**Inter-alpha-trypsin inhibitor heavy chain 3a (itih3a), Danio rerio [ENSDARP00000113767]**

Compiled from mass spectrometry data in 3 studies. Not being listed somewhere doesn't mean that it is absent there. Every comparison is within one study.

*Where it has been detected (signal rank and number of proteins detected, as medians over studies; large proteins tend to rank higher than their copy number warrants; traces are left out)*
• larval trunk | no. 790 of 5700 (1 study)
• eye | no. 1200 of 2700 (1 study)
• atrium | no. 1800 of 5300 (1 study)
• ventricle | no. 2900 of 5000 (1 study)